Drosophila melanogaster Transcription factor Dp (Dp)

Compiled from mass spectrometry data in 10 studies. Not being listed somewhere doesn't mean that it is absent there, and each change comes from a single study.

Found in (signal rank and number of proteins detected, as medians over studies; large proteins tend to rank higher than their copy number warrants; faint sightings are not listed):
  female reproductive tract | rank 310 of 1700 (1 study)
  midgut | rank 1400 of 2400 (1 study)
  head | rank 2200 of 5800 (2 studies, 120 to 4400)
  whole body | rank 2800 of 5100 (2 studies, 1600 to 4000)
  prepupa | rank 4600 of 6900 (1 study)

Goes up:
  Drosophila S2R+ cells; Fl(2)d knockdown vs lacZ control knockdown: 1.6x (n=4)

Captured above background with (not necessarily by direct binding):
  DNA pull-downs of in vitro assembled chromatin from Drosophila melanogaster embryo extract incubated with adult head nuclear extract; meta-loop anchor L34_A39 DNA vs control DNA pull-down: 2.1x (n=3)
  nuclear extracts of Drosophila S2 cells; hangover-FLAG anti-FLAG IP vs untagged control anti-FLAG IP: 3.4x (n=3)
  nuclear extracts of Drosophila S2 cells; hangover-GFP anti-GFP IP vs untagged control anti-GFP IP: 5.1x (n=3)

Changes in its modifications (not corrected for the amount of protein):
  K93 SUMOylation (diGly remnant on lysine) (Q24318): ovaries of adult Drosophila melanogaster, Ni-affinity purified and K-GG enriched; 6xHis-SUMO-TR pull-down vs wild-type control pull-down: quantified only in His-SUMO (n=3)